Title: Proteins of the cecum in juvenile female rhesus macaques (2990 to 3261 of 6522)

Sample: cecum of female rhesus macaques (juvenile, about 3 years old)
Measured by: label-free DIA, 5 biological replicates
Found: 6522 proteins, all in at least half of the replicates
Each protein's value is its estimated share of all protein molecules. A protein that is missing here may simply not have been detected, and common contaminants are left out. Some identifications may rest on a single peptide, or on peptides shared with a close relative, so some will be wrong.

2990. EPN1 Epsin 1: 12 ppm
2991. CCDC6 Coiled-coil domain containing 6: 12 ppm
2992. GPM6B Glycoprotein M6B: 12 ppm
2993. OTULINL OTU deubiquitinase with linear linkage specificity like: 12 ppm
2994. EGK_20529 E3 ubiquitin-protein ligase HUWE1: 12 ppm
2995. BYSL Bystin like: 12 ppm
2996. F7FLB4: 12 ppm
2997. RFC2 Replication factor C subunit 2: 12 ppm
2998. POLR2L DNA-directed RNA polymerases I, II, and III subunit RPABC5: 12 ppm
2999. FMR1 Fragile X messenger ribonucleoprotein 1: 12 ppm
3000. UBLCP1 Ubiquitin-like domain-containing CTD phosphatase 1: 12 ppm
3001. SETD7 Histone-lysine N-methyltransferase SETD7: 12 ppm
3002. TIMM22 Mitochondrial import inner membrane translocase subunit TIM22: 12 ppm
3003. ITGA11 Integrin alpha-11: 12 ppm
3004. A0A1D5RJI7: 12 ppm
3005. TEP1 Telomerase protein component 1: 12 ppm
3006. ABI2 Abl interactor 2: 12 ppm
3007. EGK_02521 GDP-fucose protein O-fucosyltransferase 1: 12 ppm
3008. GPSM3 G protein signaling modulator 3: 12 ppm
3009. SYNGR1 Synaptogyrin 1: 12 ppm
3010. A0A1D5Q7N3: 12 ppm
3011. TCOF1 Treacle ribosome biosis factor 1: 12 ppm
3012. F7ERK5: 12 ppm
3013. HSP90AA1 Heat shock protein HSP 90-alpha isoform 2: 12 ppm
3014. A0A1D5R857: 12 ppm
3015. YIPF3 Protein YIPF3: 12 ppm
3016. EPM2AIP1 EPM2A interacting protein 1: 12 ppm
3017. EGK_06975 Vacuolar protein sorting-associated protein 11 homolog: 12 ppm
3018. LGALS8 Galectin: 12 ppm
3019. PEX11B Peroxisomal biosis factor 11 beta: 12 ppm
3020. EGK_00174 DnaJ homolog subfamily C member 11: 12 ppm
3021. ATAD1 Outer mitochondrial transmembrane helix translocase: 12 ppm
3022. A0A1D5QPP4: 12 ppm
3023. EGK_14957 Adenosine 3'-phospho 5'-phosphosulfate transporter 1: 12 ppm
3024. ACSF3 Malonate--CoA ligase ACSF3, mitochondrial: 12 ppm
3025. RAP1GDS1 Rap1 GTPase-GDP dissociation stimulator 1: 12 ppm
3026. CFDP1 Craniofacial development protein 1: 11 ppm
3027. C14H11orf68 Basophilic leukemia-expressed protein Bles03: 11 ppm
3028. TIMM23 Mitochondrial import inner membrane translocase subunit TIM23: 11 ppm
3029. PPP6C Serine/threonine-protein phosphatase: 11 ppm
3030. SCGN Secretagogin: 11 ppm
3031. F7HMG3: 11 ppm
3032. CARMIL1 Capping protein regulator and myosin 1 linker 1: 11 ppm
3033. HINT3 Adenosine 5'-monophosphoramidase HINT3: 11 ppm
3034. PADI4 Peptidyl arginine deiminase 4: 11 ppm
3035. FLAD1 FAD synthase: 11 ppm
3036. A0A1D5RAA7: 11 ppm
3037. F6W6B2 Ig-like domain-containing protein: 11 ppm
3038. F6QED1: 11 ppm
3039. PLPP1 Phospholipid phosphatase 1: 11 ppm
3040. A0A1D5RIY4: 11 ppm
3041. RHEB GTP-binding protein Rheb: 11 ppm
3042. YTHDC1 YTH domain-containing family protein: 11 ppm
3043. ITIH4 Inter-alpha-trypsin inhibitor heavy chain 4: 11 ppm
3044. PIP4K2A Phosphatidylinositol 5-phosphate 4-kinase type-2 alpha: 11 ppm
3045. GNA14 Guanine nucleotide-binding protein subunit alpha: 11 ppm
3046. ST14 matriptase: 11 ppm
3047. CSNK2A2 Casein kinase II subunit alpha: 11 ppm
3048. PRKAG1 5'-AMP-activated protein kinase subunit gamma-1: 11 ppm
3049. A0A1D5QUB5: 11 ppm
3050. MRPL44 Large ribosomal subunit protein mL44: 11 ppm
3051. F6RJP2: 11 ppm
3052. ADPGK ADP-dependent glucokinase: 11 ppm
3053. GGT5 Glutathione hydrolase 5 proenzyme: 11 ppm
3054. UGT2A3 UDP-glucuronosyltransferase: 11 ppm
3055. SPARC SPARC: 11 ppm
3056. DPYD Dihydropyrimidine dehydrogenase [NADP(+)]: 11 ppm
3057. VRK1 Serine/threonine-protein kinase VRK1: 11 ppm
3058. A0A1D5RB13: 11 ppm
3059. DIS3 Exosome complex exonuclease RRP44: 11 ppm
3060. F6R5H2: 11 ppm
3061. SERPINA6 Corticosteroid-binding globulin: 11 ppm
3062. RAB43 Pre-mRNA-splicing factor ISY1 homolog: 11 ppm
3063. CTPS2 CTP synthase: 11 ppm
3064. CD200 OX-2 membrane glycoprotein: 11 ppm
3065. SRPX Sushi repeat containing protein X-linked: 11 ppm
3066. SAT2 Spermidine/spermine N1-acetyltransferase family member 2: 11 ppm
3067. THOC3 THO complex subunit 3: 11 ppm
3068. POLR2A DNA-directed RNA polymerase subunit: 11 ppm
3069. F6UMF0: 11 ppm
3070. PFAS Phosphoribosylformylglycinamidine synthase: 11 ppm
3071. EGK_15423 Histone deacetylase: 11 ppm
3072. EGK_18995 Armadillo repeat-containing protein 1: 11 ppm
3073. GSDMD Gasdermin D: 11 ppm
3074. ANKDD1A Ankyrin repeat and death domain containing 1A: 11 ppm
3075. ATAD2B ATPase family AAA domain containing 2B: 11 ppm
3076. PSMD10 26S proteasome non-ATPase regulatory subunit 10: 11 ppm
3077. SLC35E1 Solute carrier family 35 member E1: 11 ppm
3078. ANPEP Aminopeptidase: 11 ppm
3079. F6U188: 11 ppm
3080. CD248 Endosialin: 11 ppm
3081. ARHGAP18 Rho GTPase-activating protein 18: 11 ppm
3082. F7B2W8: 11 ppm
3083. EGK_02605 Receptor-type tyrosine-protein phosphatase alpha: 11 ppm
3084. F7DTM2: 11 ppm
3085. BAIAP2L1 BAR/IMD domain-containing adapter protein 2-like 1: 11 ppm
3086. YTHDF3 YTH domain-containing family protein: 11 ppm
3087. A0A1D5QJG0: 11 ppm
3088. ECI2 Delta(3)-Delta(2)-enoyl-CoA isomerase: 11 ppm
3089. EEA1 Early endosome antigen 1: 11 ppm
3090. LPIN2 phosphatidate phosphatase: 11 ppm
3091. YLPM1 YLP motif-containing protein 1: 11 ppm
3092. ARFGAP2 ADP-ribosylation factor GTPase-activating protein 2: 11 ppm
3093. EGK_08372 Cytokine receptor-like factor 3: 11 ppm
3094. MGAT2 Alpha-1,6-mannosyl-glycoprotein 2-beta-N-acetylglucosaminyltransferase: 11 ppm
3095. OPLAH 5-oxoprolinase, ATP-hydrolysing: 11 ppm
3096. PTPN23 Tyrosine-protein phosphatase non-receptor type 23: 11 ppm
3097. FTO Alpha-ketoglutarate-dependent dioxygenase FTO: 11 ppm
3098. PITRM1 Presequence protease, mitochondrial: 11 ppm
3099. MYO6 Unconventional myosin-VI: 11 ppm
3100. GOLGA5 Golgin subfamily A member 5: 11 ppm
3101. STRN3 Striatin-3: 11 ppm
3102. A0A1D5QN08: 11 ppm
3103. EGK_04171 Arf-GAP domain-containing protein: 11 ppm
3104. FUCA2 Alpha-L-fucosidase: 11 ppm
3105. GNG11 Guanine nucleotide-binding protein subunit gamma: 11 ppm
3106. RCSD1 RCSD domain containing 1: 11 ppm
3107. PLAA Phospholipase A-2-activating protein: 11 ppm
3108. KIAA1217 Sickle tail protein homolog isoform 1: 11 ppm
3109. YEATS4 YEATS domain-containing protein 4: 11 ppm
3110. CD55 Complement decay-accelerating factor: 11 ppm
3111. FIP1L1 receptor protein-tyrosine kinase: 11 ppm
3112. SLC27A1 Arachidonate--CoA ligase: 11 ppm
3113. GTF2B Transcription initiation factor IIB: 11 ppm
3114. EGK_21164 Ig-like domain-containing protein: 11 ppm
3115. HSPE1 10 kDa heat shock protein, mitochondrial: 11 ppm
3116. EGK_10893 Reticulocalbin-3: 11 ppm
3117. PPP2R5E Serine/threonine-protein phosphatase 2A 56 kDa regulatory subunit: 11 ppm
3118. PLCG2 1-phosphatidylinositol 4,5-bisphosphate phosphodiesterase gamma: 11 ppm
3119. NDRG1 N-myc downstream regulated 1: 11 ppm
3120. SERPINF1 Serpin family F member 1: 11 ppm
3121. CWC15 Spliceosome-associated protein CWC15 homolog: 11 ppm
3122. F7C4T3: 11 ppm
3123. A0A1D5RK71: 11 ppm
3124. HSPA13 Heat shock 70 kDa protein 13: 11 ppm
3125. PTER N-acetyltaurine hydrolase: 11 ppm
3126. VPS51 Vacuolar protein sorting-associated protein 51 homolog: 11 ppm
3127. EXOC7 Exocyst complex component 7: 11 ppm
3128. PYCARD Apoptosis-associated speck-like protein containing a CARD: 11 ppm
3129. A0A1D5RJS4: 11 ppm
3130. DPY30 Protein dpy-30 homolog: 11 ppm
3131. NOB1 RNA-binding protein NOB1: 11 ppm
3132. A0A1D5R749: 11 ppm
3133. QNG1 Queuosine 5'-phosphate N-glycosylase/hydrolase: 11 ppm
3134. A0A1D5QEJ1: 11 ppm
3135. A0A1D5RL55: 11 ppm
3136. TNPO3 Transportin-3: 11 ppm
3137. LCLAT1 Lysocardiolipin acyltransferase 1: 11 ppm
3138. ITPA Inosine triphosphate pyrophosphatase: 11 ppm
3139. GBF1 Golgi-specific brefeldin A-resistance guanine nucleotide exchange factor 1: 11 ppm
3140. A0A1D5QDY1: 11 ppm
3141. NUBP2 NUBP iron-sulfur cluster assembly factor 2, cytosolic: 11 ppm
3142. USP39 ubiquitinyl hydrolase 1: 11 ppm
3143. A0A1D5RDY2: 11 ppm
3144. RIC8A Synembryn: 11 ppm
3145. F7HQM6: 11 ppm
3146. F6RVB4: 11 ppm
3147. RUFY3 RUN and FYVE domain containing 3: 11 ppm
3148. AGPS Alkylglycerone-phosphate synthase: 11 ppm
3149. A0A1D5RCH0: 11 ppm
3150. EGK_19734 Small ribosomal subunit protein bS16m: 11 ppm
3151. NDUFB5 NADH dehydrogenase [ubiquinone] 1 beta subcomplex subunit 5, mitochondrial: 11 ppm
3152. CWF19L1 CWF19-like protein 1: 11 ppm
3153. A0A1D5QA12: 11 ppm
3154. CARM1 Histone-arginine methyltransferase CARM1: 11 ppm
3155. SFXN1 Sidoreflexin: 11 ppm
3156. MRPS30 Mitochondrial ribosomal protein S30: 11 ppm
3157. F7AS65: 11 ppm
3158. F6SEH5: 11 ppm
3159. THOC6 THO complex subunit 6: 11 ppm
3160. A0A1D5R216: 11 ppm
3161. ACAP2 Arf-GAP with coiled-coil, ANK repeat and PH domain-containing protein: 11 ppm
3162. MSH2 DNA mismatch repair protein: 11 ppm
3163. NEDD4L E3 ubiquitin-protein ligase NEDD4-like: 11 ppm
3164. CDC42BPB Serine/threonine-protein kinase MRCK beta: 11 ppm
3165. JAGN1 Protein jagunal homolog 1: 11 ppm
3166. A0A1D5QGL6: 11 ppm
3167. A0A1D5Q3X8: 11 ppm
3168. F6U2S2: 11 ppm
3169. EGK_11038 Leukocyte receptor cluster member 4: 11 ppm
3170. F7H4L0: 11 ppm
3171. STK38 non-specific serine/threonine protein kinase: 11 ppm
3172. ZDHHC20 Palmitoyltransferase: 11 ppm
3173. RBM22 Pre-mRNA-splicing factor RBM22: 11 ppm
3174. HVCN1 Voltage-gated hydrogen channel 1: 10 ppm
3175. A0A1D5QYW4: 10 ppm
3176. USP3 Ubiquitin carboxyl-terminal hydrolase: 10 ppm
3177. STRN Striatin: 10 ppm
3178. EGK_03208 Ethanolamine kinase: 10 ppm
3179. CREB1 cAMP responsive element binding protein 1: 10 ppm
3180. DAAM2 Dishevelled associated activator of morphosis 2: 10 ppm
3181. AEBP1 Adipocyte enhancer-binding protein 1: 10 ppm
3182. EGK_18377 Iron-sulfur cluster assembly 2 homolog, mitochondrial: 10 ppm
3183. SDCBP Syndecan binding protein: 10 ppm
3184. MECP2 Methyl-CpG-binding protein 2: 10 ppm
3185. AQP8 Aquaporin-8: 10 ppm
3186. RNASE4 Ribonuclease 4: 10 ppm
3187. EGK_16906 Stimulator of interferon genes protein: 10 ppm
3188. RANGAP1 Ran GTPase-activating protein 1: 10 ppm
3189. BCAS2 Pre-mRNA-splicing factor SPF27: 10 ppm
3190. EXOC8 Exocyst complex component 8: 10 ppm
3191. PPP1R1B Protein phosphatase 1 regulatory subunit 1B: 10 ppm
3192. SPATA13 Spermatosis associated 13: 10 ppm
3193. A0A1D5QI80: 10 ppm
3194. EGK_12173 Dynein light intermediate chain: 10 ppm
3195. RAD21 RAD21 cohesin complex component: 10 ppm
3196. CIAO1 Probable cytosolic iron-sulfur protein assembly protein CIAO1: 10 ppm
3197. EGK_14420 Receptor-interacting serine/threonine-protein kinase 1: 10 ppm
3198. RAB24 Ras-related protein Rab-24: 10 ppm
3199. LACTB Serine beta-lactamase-like protein LACTB, mitochondrial: 10 ppm
3200. DECR2 Nucleoside diphosphate kinase, mitochondrial: 10 ppm
3201. GNPNAT1 Glucosamine 6-phosphate N-acetyltransferase: 10 ppm
3202. CYP4F11 Cytochrome P450 family 4 subfamily F member 11: 10 ppm
3203. RPIA Ribose-5-phosphate isomerase: 10 ppm
3204. LRRFIP1 LRR binding FLII interacting protein 1: 10 ppm
3205. TP53RK non-specific serine/threonine protein kinase: 10 ppm
3206. A0A1D5RD80: 10 ppm
3207. A0A1D5QD08: 10 ppm
3208. GALNS N-acetylgalactosamine-6-sulfatase: 10 ppm
3209. PDS5A PDS5 cohesin associated factor A: 10 ppm
3210. DNMT1 DNA (cytosine-5)-methyltransferase: 10 ppm
3211. ACP2 Lysosomal acid phosphatase: 10 ppm
3212. SRPRA Signal recognition particle receptor subunit alpha: 10 ppm
3213. STAR U6 snRNA-associated Sm-like protein LSm1: 10 ppm
3214. PRKCH Protein kinase C: 10 ppm
3215. A0A1D5R2J6: 10 ppm
3216. GP2 Glycoprotein 2: 10 ppm
3217. A0A1D5Q9Q0: 10 ppm
3218. MACF1 Microtubule-actin cross-linking factor 1 isoform a: 10 ppm
3219. SMARCA2 SWI/SNF related, matrix associated, actin dependent regulator of chromatin, subfamily a, member 2: 10 ppm
3220. A0A1D5R3Z1: 10 ppm
3221. NIF3L1 NIF3-like protein 1: 10 ppm
3222. ERICH4 2-oxoisovalerate dehydrogenase subunit alpha: 10 ppm
3223. A0A1D5QF89: 10 ppm
3224. KYAT3 Kynurenine--oxoglutarate transaminase 3: 10 ppm
3225. PARP3 Poly [ADP-ribose] polymerase: 10 ppm
3226. F6WM46: 10 ppm
3227. HSPA14 Heat shock 70 kDa protein 14: 10 ppm
3228. RAB3GAP2 RAB3 GTPase activating non-catalytic protein subunit 2: 10 ppm
3229. A0A1D5QTZ1: 10 ppm
3230. A0A1D5QAW8: 10 ppm
3231. LPPR3 Lipid phosphate phosphatase-related protein type 3: 10 ppm
3232. CNPY4 Canopy FGF signaling regulator 4: 10 ppm
3233. A0A1D5QKA9: 10 ppm
3234. MEMO1 Protein MEMO1: 10 ppm
3235. A0A1D5Q7V1: 10 ppm
3236. PIP4K2C Phosphatidylinositol 5-phosphate 4-kinase type-2 gamma: 10 ppm
3237. EGK_13124 Mitochondrial inner membrane m-AAA protease component paraplegin: 10 ppm
3238. MRPS9 Small ribosomal subunit protein uS9m: 10 ppm
3239. ROBO2 Roundabout guidance receptor 2: 10 ppm
3240. A0A1D5QZC0: 10 ppm
3241. CC2D1A Coiled-coil and C2 domain-containing protein 1A: 10 ppm
3242. YKT6 Synaptobrevin homolog YKT6: 10 ppm
3243. A0A1D5RF14: 10 ppm
3244. LSR Lipolysis stimulated lipoprotein receptor: 10 ppm
3245. GOLT1B Golgi transport 1B: 10 ppm
3246. EGK_12517 Serine/threonine-protein phosphatase CPPED1: 10 ppm
3247. MAPT Microtubule-associated protein: 10 ppm
3248. F6T9P0: 10 ppm
3249. EGK_03210 Arylsulfatase A: 10 ppm
3250. F7C564: 10 ppm
3251. EGK_16596 Ceramide transfer protein: 10 ppm
3252. SPEG Striated muscle preferentially expressed protein kinase isoform 1: 10 ppm
3253. WDR5 WD repeat domain 5: 10 ppm
3254. ARHGEF6 Rho guanine nucleotide exchange factor 6: 10 ppm
3255. PPT2 Lysosomal thioesterase PPT2: 10 ppm
3256. A0A1D5R774: 10 ppm
3257. F7GSN5: 10 ppm
3258. TMEM160 Transmembrane protein 160: 10 ppm
3259. HS1BP3 HCLS1-binding protein 3: 10 ppm
3260. F6T381: 10 ppm
3261. PFN2 Profilin: 10 ppm